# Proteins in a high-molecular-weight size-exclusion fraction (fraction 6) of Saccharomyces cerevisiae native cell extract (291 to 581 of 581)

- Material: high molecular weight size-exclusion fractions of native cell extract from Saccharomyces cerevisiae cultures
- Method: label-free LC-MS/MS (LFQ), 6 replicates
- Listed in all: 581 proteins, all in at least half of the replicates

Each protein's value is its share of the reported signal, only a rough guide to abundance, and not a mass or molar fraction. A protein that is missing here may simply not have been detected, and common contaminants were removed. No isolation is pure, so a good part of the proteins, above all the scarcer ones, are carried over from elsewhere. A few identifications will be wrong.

rank,gene,protein id,protein,abundance (ppm)
291,RPO31,P04051,DNA-directed RNA polymerase III subunit RPC1,240
292,USO1,P25386,Intracellular protein transport protein USO1,240
293,PRP43,P53131,Pre-mRNA-splicing factor ATP-dependent RNA helicase PRP43,240
294,DPM1,P14020,Dolichol-phosphate mannosyltransferase,230
295,EBP2,P36049,rRNA-processing protein EBP2,230
296,NAT1,P12945,N-terminal acetyltransferase A complex subunit NAT1,230
297,UBP3,Q01477,Ubiquitin carboxyl-terminal hydrolase 3,230
298,MAP2,P38174,Methionine aminopeptidase 2,230
299,TIF4632,P39936,Eukaryotic initiation factor 4F subunit p130,220
300,RIX1,P38883,Pre-rRNA-processing protein RIX1,220
301,MRPL35,Q06678,Large ribosomal subunit protein mL38,220
302,MRPL40,P36534,Large ribosomal subunit protein uL24m,220
303,GPM1,P00950,Phosphoglycerate mutase 1,220
304,MDH3,P32419,"Malate dehydrogenase, peroxisomal",220
305,SDA1,P53313,Protein SDA1,220
306,RPA49,Q01080,DNA-directed RNA polymerase I subunit RPA49,220
307,VPS1,P21576,Vacuolar protein sorting-associated protein 1,210
308,UTP10,P42945,U3 small nucleolar RNA-associated protein 10,210
309,HEM15,P16622,"Ferrochelatase, mitochondrial",210
310,YMR295C,Q03559,Uncharacterized protein YMR295C,210
311,RPB8,P20436,"DNA-directed RNA polymerases I, II, and III subunit RPABC3",200
312,TMA108,P40462,Protein TMA108,200
313,RPT3,P33298,26S proteasome regulatory subunit 6B homolog,200
314,RRP14,P36080,Ribosomal RNA-processing protein 14,200
315,YHB1,P39676,Flavohemoprotein,200
316,LPD1,P09624,"Dihydrolipoyl dehydrogenase, mitochondrial",200
317,SSF1/SSF2,P38789,Ribosome biogenesis protein SSF1,200
318,RPN9,Q04062,26S proteasome regulatory subunit RPN9,200
319,NHP2,P32495,H/ACA ribonucleoprotein complex subunit NHP2,190
320,ETR1,P38071,"Enoyl-[acyl-carrier-protein] reductase, mitochondrial",190
321,LSM6,Q06406,LSM complex subunit LSM6,190
322,BBC1,P47068,Myosin tail region-interacting protein MTI1,190
323,RPT1,P33299,26S proteasome regulatory subunit 7 homolog,190
324,MAK5,P38112,ATP-dependent RNA helicase MAK5,190
325,RPB5,P20434,"DNA-directed RNA polymerases I, II, and III subunit RPABC1",190
326,PRP19,P32523,Pre-mRNA-processing factor 19,190
327,MPP10,P47083,U3 small nucleolar RNA-associated protein MPP10,190
328,MRPL7,P36519,Large ribosomal subunit protein uL5m,180
329,GUS1,P46655,"Glutamate--tRNA ligase, cytoplasmic",180
330,UTP9,P38882,U3 small nucleolar RNA-associated protein 9,180
331,RPT2,P40327,26S proteasome regulatory subunit 4 homolog,180
332,VPH1,P32563,"V-type proton ATPase subunit a, vacuolar isoform",180
333,MAK21,Q12176,Ribosome biogenesis protein MAK21,180
334,CDC10,P25342,Cell division control protein 10,180
335,TDH2/TDH1,P00358,Glyceraldehyde-3-phosphate dehydrogenase 2,180
336,IPI3,P53877,Pre-rRNA-processing protein IPI3,180
337,MRPL19,P53875,Large ribosomal subunit protein uL11m,180
338,BFR2,Q06631,Protein BFR2,180
339,POR1,P04840,Non-selective voltage-gated ion channel 1,180
340,NOP13,P53883,Nucleolar protein 13,170
341,UTP18,P40362,U3 small nucleolar RNA-associated protein 18,170
342,POL5,P39985,rDNA transcriptional regulator POL5,170
343,RFC3,P38629,Replication factor C subunit 3,170
344,SSD1,P24276,Protein SSD1,170
345,TAF5,P38129,SAGA complex/transcription factor TFIID complex subunit TAF5,170
346,RSC8,P43609,Chromatin structure-remodeling complex protein RSC8,170
347,TUB3,P09734,Tubulin alpha-3 chain,170
348,LSM5,P40089,LSM complex subunit LSM5,160
349,UTP22,P53254,U3 small nucleolar RNA-associated protein 22,160
350,RFA1,P22336,Replication factor A protein 1,160
351,LSP1,Q12230,Sphingolipid long chain base-responsive protein LSP1,160
352,RAP1,P11938,DNA-binding protein RAP1,160
353,DEF1,P35732,RNA polymerase II degradation factor 1,160
354,PET9,P18239,"ADP,ATP carrier protein 2",160
355,ERG11,P10614,Lanosterol 14-alpha demethylase CYP51,160
356,RPL40B/RPL40A,P0CH09,Ubiquitin-ribosomal protein eL40B fusion protein,150
357,ADH1/ADH2,P00330,Alcohol dehydrogenase 1,150
358,PWP1,P21304,Periodic tryptophan protein 1,150
359,UTP4,Q06679,U3 small nucleolar RNA-associated protein 4,150
360,SUB1,P54000,RNA polymerase II transcriptional coactivator SUB1,150
361,DBP2,P24783,ATP-dependent RNA helicase DBP2,150
362,RPB2,P08518,DNA-directed RNA polymerase II subunit RPB2,150
363,ILV1,P00927,"Threonine dehydratase, mitochondrial",150
364,AFG2,P32794,ATPase family gene 2 protein,150
365,MGM101,P32787,Mitochondrial genome maintenance protein MGM101,150
366,RCM1,P53972,25S rRNA (cytosine(2278)-C(5))-methyltransferase,150
367,NOC2,P39744,Nucleolar complex protein 2,150
368,HCA4,P20448,ATP-dependent RNA helicase HCA4,150
369,SMC3,P47037,Structural maintenance of chromosomes protein 3,140
370,IMP3,P32899,U3 small nucleolar ribonucleoprotein protein IMP3,140
371,GCN3,P14741,Translation initiation factor eIF2B subunit alpha,140
372,MRPS35,P53292,Small ribosomal subunit protein mS45,140
373,PDX1,P16451,"Pyruvate dehydrogenase complex protein X component, mitochondrial",140
374,MRPL1,Q04599,Large ribosomal subunit protein uL1m,140
375,RRP9,Q06506,Ribosomal RNA-processing protein 9,140
376,SKI3,P17883,Superkiller protein 3,140
377,KRR1,P25586,KRR1 small subunit processome component,140
378,YLR419W,Q06698,Putative ATP-dependent RNA helicase YLR419W,140
379,RPA34,P47006,DNA-directed RNA polymerase I subunit RPA34,140
380,MRPL3,P36516,Large ribosomal subunit protein mL44,140
381,NAN1,Q02931,NET1-associated nuclear protein 1,130
382,BMS1,Q08965,Ribosome biogenesis protein BMS1,130
383,ENP2,P48234,Ribosome biogenesis protein ENP2,130
384,MRD1,Q06106,Multiple RNA-binding domain-containing protein 1,130
385,YML6,P51998,Large ribosomal subunit protein uL4m,130
386,UTP8,P53276,U3 small nucleolar RNA-associated protein 8,130
387,RPT5,P33297,26S proteasome regulatory subunit 6A,130
388,EMG1,Q06287,Ribosomal RNA small subunit methyltransferase NEP1,120
389,MTC1,P47018,Maintenance of telomere capping protein 1,120
390,UGP1,P32861,UTP--glucose-1-phosphate uridylyltransferase,120
391,SOF1,P33750,Protein SOF1,120
392,FPR1,P20081,FK506-binding protein 1,120
393,IDH1,P28834,"Isocitrate dehydrogenase [NAD] subunit 1, mitochondrial",120
394,DBP7,P36120,ATP-dependent RNA helicase DBP7,120
395,RVS167,P39743,Reduced viability upon starvation protein 167,110
396,SPT5,P27692,Transcription elongation factor SPT5,110
397,UTP23,Q12339,rRNA-processing protein UTP23,110
398,SLK19,Q08581,Kinetochore protein SLK19,110
399,RFC2,P40348,Replication factor C subunit 2,110
400,RIX7,Q07844,Ribosome biogenesis ATPase RIX7,110
401,NOP16,P40007,Nucleolar protein 16,110
402,MRPL8,P22353,Large ribosomal subunit protein bL17m,110
403,SHM2,P37291,"Serine hydroxymethyltransferase, cytosolic",110
404,MRPL28,P36527,Large ribosomal subunit protein mL40,110
405,HTZ1,Q12692,Histone H2A.Z,100
406,IMG1,P25626,Large ribosomal subunit protein bL19m,100
407,GCD6,P32501,Translation initiation factor eIF2B subunit epsilon,100
408,DIS3,Q08162,Exosome complex exonuclease DIS3,100
409,NHP6B,P11633,Non-histone chromosomal protein 6B,100
410,RVS161,P25343,Reduced viability upon starvation protein 161,100
411,TMA22,P47089,Translation machinery-associated protein 22,100
412,PST2,Q12335,Protoplast secreted protein 2,100
413,RET1,P22276,DNA-directed RNA polymerase III subunit RPC2,100
414,GCD1,P09032,Translation initiation factor eIF2B subunit gamma,100
415,PAF1,P38351,RNA polymerase II-associated protein 1,100
416,NAM7,P30771,ATP-dependent helicase NAM7,99
417,MRPL4,P36517,Large ribosomal subunit protein uL29m,99
418,LEO1,P38439,RNA polymerase-associated protein LEO1,98
419,DIP2,Q12220,U3 small nucleolar RNA-associated protein 12,98
420,MDY2,Q12285,Ubiquitin-like protein MDY2,98
421,NOP14,Q99207,Nucleolar complex protein 14,97
422,MYO2,P19524,Myosin-2,97
423,RPS0A,P32905,Small ribosomal subunit protein uS2A,96
424,GAS1,P22146,"1,3-beta-glucanosyltransferase GAS1",95
425,HRB1,P38922,Serine/arginine (SR)-type shuttling mRNA binding protein HRB1,94
426,PGK1,P00560,Phosphoglycerate kinase,94
427,MSC6,Q08818,"Meiotic sister-chromatid recombination protein 6, mitochondrial",94
428,INP53,Q12271,Polyphosphatidylinositol phosphatase INP53,94
429,SEC31,P38968,Protein transport protein SEC31,94
430,SEC21,P32074,Coatomer subunit gamma,93
431,RSM27,P53305,Small ribosomal subunit protein mS33,93
432,GCD2,P12754,Translation initiation factor eIF2B subunit delta,93
433,SKI2,P35207,Antiviral helicase SKI2,92
434,RRP4,P38792,Exosome complex component RRP4,92
435,RPN11,P43588,Ubiquitin carboxyl-terminal hydrolase RPN11,92
436,SYP1,P25623,Suppressor of yeast profilin deletion,91
437,SMC1,P32908,Structural maintenance of chromosomes protein 1,90
438,VMA1,P17255,V-type proton ATPase catalytic subunit A,90
439,CCT5,P40413,T-complex protein 1 subunit epsilon,89
440,YPT7,P32939,Ypt/Rab-type GTPase YPT7,89
441,SEC27,P41811,Coatomer subunit beta',89
442,MRPS17,Q03246,Small ribosomal subunit protein uS17m,87
443,NOP15,P53927,Ribosome biogenesis protein 15,87
444,TY2B-GR2/TY2B-F,P0CX64,Transposon Ty2-GR2 Gag-Pol polyprotein,87
445,RPL21B,Q12672,Large ribosomal subunit protein eL21B,85
446,RPN2,P32565,26S proteasome regulatory subunit RPN2,85
447,ABF2,Q02486,"ARS-binding factor 2, mitochondrial",84
448,PEP1,P32319,Vacuolar protein sorting/targeting protein VPS10,84
449,MRPL38,P35996,Large ribosomal subunit protein uL14m,83
450,CSL4,P53859,Exosome complex component CSL4,82
451,MHR1,Q06630,Large ribosomal subunit protein mL67,81
452,EDE1,P34216,EH domain-containing and endocytosis protein 1,81
453,GCD7,P32502,Translation initiation factor eIF2B subunit beta,81
454,CDC73,Q06697,Cell division control protein 73,80
455,RPA12,P32529,DNA-directed RNA polymerase I subunit RPA12,80
456,MLC1,P53141,Myosin light chain 1,79
457,FAA3,P39002,Long-chain-fatty-acid--CoA ligase 3,79
458,HHO1,P53551,Histone H1,79
459,SPT16,P32558,FACT complex subunit SPT16,79
460,NAB3,P38996,Nuclear polyadenylated RNA-binding protein 3,78
461,RSM7,P47150,Small ribosomal subunit protein uS7m,77
462,RAD27,P26793,Flap endonuclease 1,77
463,YPT1,P01123,GTP-binding protein YPT1,77
464,CUE5,Q08412,Ubiquitin-binding protein CUE5,77
465,NCP1,P16603,NADPH--cytochrome P450 reductase,75
466,RRP8,P38961,25S rRNA (adenine(645)-N(1))-methyltransferase,75
467,ECM16,Q04217,Probable ATP-dependent RNA helicase DHR1,75
468,NOP8,Q08287,60S ribosome subunit biogenesis protein NOP8,75
469,YOP1,Q12402,Protein YOP1,74
470,SLF1,Q12034,Protein SLF1,74
471,ARP7,Q12406,Actin-related protein 7,73
472,DBP5,P20449,ATP-dependent RNA helicase DBP5,73
473,KRE2,P27809,Glycolipid 2-alpha-mannosyltransferase,73
474,NAP1,P25293,Nucleosome assembly protein,73
475,RIM1,P32445,"Single-stranded DNA-binding protein RIM1, mitochondrial",73
476,HIS1,P00498,ATP phosphoribosyltransferase,72
477,PUS7,Q08647,Multisubstrate pseudouridine synthase 7,72
478,MRPL10,P36520,Large ribosomal subunit protein uL15m,70
479,TAF6,P53040,SAGA complex/transcription factor TFIID complex subunit TAF6,69
480,MRP51,Q02950,Small ribosomal subunit protein bS1m,69
481,ISN1,Q99312,IMP-specific 5'-nucleotidase 1,69
482,TAF12,Q03761,SAGA complex/transcription factor TFIID complex subunit TAF12,69
483,ARD1,P07347,N-terminal acetyltransferase A complex catalytic subunit ARD1,69
484,REX4,Q08237,RNA exonuclease 4,68
485,SEC23,P15303,Protein transport protein SEC23,67
486,ATP4,P05626,"ATP synthase subunit 4, mitochondrial",67
487,RPN13,O13563,26S proteasome regulatory subunit RPN13,66
488,ISD11,Q6Q560,Protein ISD11,66
489,DBP3,P20447,ATP-dependent RNA helicase DBP3,65
490,PET123,P17558,Small ribosomal subunit protein mS26,65
491,HPR1,P17629,THO complex subunit HPR1,65
492,LSM1,P47017,LSM1-LSM7 complex subunit LSM1,64
493,RTT102,P53330,Regulator of Ty1 transposition protein 102,63
494,RNA14,P25298,mRNA 3'-end-processing protein RNA14,63
495,MRPS5,P33759,Small ribosomal subunit protein uS5m,62
496,RSC58,Q07979,Chromatin structure-remodeling complex protein RSC58,62
497,KRI1,P42846,Protein KRI1,61
498,RSM24,Q03976,Small ribosomal subunit protein mS35,61
499,CDC3,P32457,Cell division control protein 3,61
500,UTP14,Q04500,U3 small nucleolar RNA-associated protein 14,61
501,PSA1,P41940,Mannose-1-phosphate guanyltransferase,60
502,MRPL6,P32904,Large ribosomal subunit protein uL6m,60
503,IMP4,P53941,U3 small nucleolar ribonucleoprotein protein IMP4,58
504,UTP6,Q02354,U3 small nucleolar RNA-associated protein 6,58
505,YBT1,P32386,ATP-dependent bile acid permease,57
506,CKB2,P38930,Casein kinase II subunit beta',56
507,RPC17,P47076,DNA-directed RNA polymerase III subunit RPC9,56
508,DBP8,P38719,ATP-dependent RNA helicase DBP8,53
509,TOM22,P49334,Mitochondrial import receptor subunit TOM22,53
510,THO2,P53552,THO complex subunit 2,51
511,NAM9,P27929,Small ribosomal subunit protein uS4m,50
512,RPN10,P38886,26S proteasome regulatory subunit RPN10,49
513,VMA6,P32366,V-type proton ATPase subunit d,49
514,LSM12,P38828,Protein LSM12,49
515,BRE5,P53741,UBP3-associated protein BRE5,49
516,QCR2,P07257,"Cytochrome b-c1 complex subunit 2, mitochondrial",48
517,SEC17,P32602,Alpha-soluble NSF attachment protein,47
518,STH1,P32597,Nuclear protein STH1/NPS1,47
519,RPN1,P38764,26S proteasome regulatory subunit RPN1,47
520,CAJ1,P39101,Protein CAJ1,46
521,ESF1,Q06344,Pre-rRNA-processing protein ESF1,46
522,URA7,P28274,CTP synthase 1,46
523,UTP21,Q06078,U3 small nucleolar RNA-associated protein 21,46
524,PAT1,P25644,Deadenylation-dependent mRNA-decapping factor PAT1,44
525,RCL1,Q08096,rRNA processing protein RCL1,44
526,EFG1,Q3E705,rRNA-processing protein EFG1,43
527,RTF1,P53064,RNA polymerase-associated protein RTF1,42
528,SRP14,P38985,Signal recognition particle subunit SRP14,42
529,TRX2/TRX1,P22803,Thioredoxin-2,41
530,CRP1,P38845,Cruciform DNA-recognizing protein 1,41
531,TOM40,P23644,Mitochondrial import receptor subunit TOM40,40
532,PNO1,Q99216,Pre-rRNA-processing protein PNO1,40
533,RPN8,Q08723,26S proteasome regulatory subunit RPN8,40
534,CKA2,P19454,Casein kinase II subunit alpha',39
535,FAP1,P53971,FKBP12-associated protein 1,39
536,RSP5,P39940,E3 ubiquitin-protein ligase RSP5,38
537,RSC2,Q06488,Chromatin structure-remodeling complex subunit RSC2,38
538,NMD3,P38861,60S ribosomal export protein NMD3,38
539,SMD1,Q02260,Small nuclear ribonucleoprotein Sm D1,38
540,GAS5,Q08193,"1,3-beta-glucanosyltransferase GAS5",36
541,SPB4,P25808,ATP-dependent rRNA helicase SPB4,36
542,RPC37,P36121,DNA-directed RNA polymerase III subunit RPC5,35
543,HRP1,Q99383,Nuclear polyadenylated RNA-binding protein 4,34
544,MRPL17,P36528,Large ribosomal subunit protein mL46,34
545,KAR2,P16474,Endoplasmic reticulum chaperone BiP,34
546,REB1,P21538,DNA-binding protein REB1,33
547,UTP7,P40055,U3 small nucleolar RNA-associated protein 7,33
548,SPT20,P50875,SAGA complex subunit SPT20,33
549,SAM1/SAM2,P10659,S-adenosylmethionine synthase 1,33
550,RML2,P32611,Large ribosomal subunit protein uL2m,32
551,LCP5,P40079,U3 small nucleolar ribonucleoprotein protein LCP5,32
552,RFC4,P40339,Replication factor C subunit 4,31
553,AMD1,P15274,AMP deaminase,30
554,BEM2,P39960,GTPase-activating protein BEM2/IPL2,30
555,MRP13,P12686,Small ribosomal subunit protein mS27,30
556,RQC2,Q12532,Ribosome quality control complex subunit 2,30
557,DST1,P07273,Transcription elongation factor S-II,29
558,RBG2,P53295,Ribosome-interacting GTPase 2,28
559,GTT1,P40582,Glutathione S-transferase 1,28
560,PPN1,Q04119,Endopolyphosphatase,28
561,GET4,Q12125,Golgi to ER traffic protein 4,27
562,LSO2,Q3E772,Protein LSO2,25
563,ARF1,P11076,ADP-ribosylation factor 1,24
564,RPA14,P50106,DNA-directed RNA polymerase I subunit RPA14,23
565,APN1,P22936,Apurinic-apyrimidinic endonuclease 1,22
566,RRP3,P38712,ATP-dependent rRNA helicase RRP3,22
567,RSC9,Q03124,Chromatin structure-remodeling complex subunit RSC9,22
568,DHR2,P36009,Probable ATP-dependent RNA helicase DHR2,21
569,RPC53,P25441,DNA-directed RNA polymerase III subunit RPC4,21
570,FMP52,P40008,"Protein FMP52, mitochondrial",21
571,FIP1,P45976,Pre-mRNA polyadenylation factor FIP1,20
572,ARP4,P80428,Actin-related protein 4,20
573,RRP45,Q05636,Exosome complex component RRP45,17
574,TUP1,P16649,General transcriptional corepressor TUP1,15
575,HTL1,Q9URQ5,High temperature lethal protein 1,15
576,VPS29,P38759,Vacuolar protein sorting-associated protein 29,15
577,RHO3,Q00245,GTP-binding protein RHO3,14
578,CDC11,P32458,Cell division control protein 11,12
579,RGD2,P43556,Rho-GTPase-activating protein RGD2,12
580,COQ1,P18900,"Hexaprenyl pyrophosphate synthase, mitochondrial",11
581,CIT1,P00890,"Citrate synthase, mitochondrial",8